Title: UDENN domain-containing protein (AVL9) in Gallus gallus

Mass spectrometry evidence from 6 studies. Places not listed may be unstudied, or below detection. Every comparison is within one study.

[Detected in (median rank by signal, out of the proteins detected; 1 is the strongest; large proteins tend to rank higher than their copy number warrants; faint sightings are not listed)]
• liver [no. 3000 of 5300 (1 study)]
• bursa of Fabricius (Gallus gallus with Reticuloendotheliosis virus) [no. 3300 of 5600 (1 study)]
• brain [no. 3800 of 6300 (1 study)]
• chondrogenic micromass culture [no. 3800 of 5900 (1 study)]
• DT40 cells [no. 4200 of 6100 (1 study)]

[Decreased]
• chondrogenic micromass cultures from chicken embryonic limb bud chondroprogenitor cells; day 6 vs day 1 of chondrogenic culture: 3.7× (n=3)

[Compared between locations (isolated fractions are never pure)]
• Gallus gallus embryo cells; migrasomes (collagen) vs cell body: 2.1× lower (n=3)
• Gallus gallus embryo cells; migrasomes (trypsin) vs cell body: 2.1× lower (n=2)